Title: SLC25A1 – Uncharacterized protein, Gallus gallus

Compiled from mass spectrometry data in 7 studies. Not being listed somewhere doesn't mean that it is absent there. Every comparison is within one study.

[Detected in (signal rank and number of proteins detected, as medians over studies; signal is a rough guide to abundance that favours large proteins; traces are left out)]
  liver [rank 50 of 5300 (1 study)]
  brain [rank 860 of 6300 (1 study)]
  chondrogenic micromass culture [rank 1400 of 5900 (1 study)]
  embryonic fibroblasts [rank 930 of 2300 (1 study)]
  bursa of Fabricius (Gallus gallus with Reticuloendotheliosis virus) [rank 1800 of 5600 (1 study)]
  DT40 cells [rank 2000 of 5100 (2 studies, 1900 to 2100)]

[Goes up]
  day 15 vs day 1 of chondrogenic culture [chondrogenic micromass cultures from chicken embryonic limb bud chondroprogenitor cells]: 2.2-fold (n=3)
  day 6 vs day 1 of chondrogenic culture [chondrogenic micromass cultures from chicken embryonic limb bud chondroprogenitor cells]: 2-fold (n=3)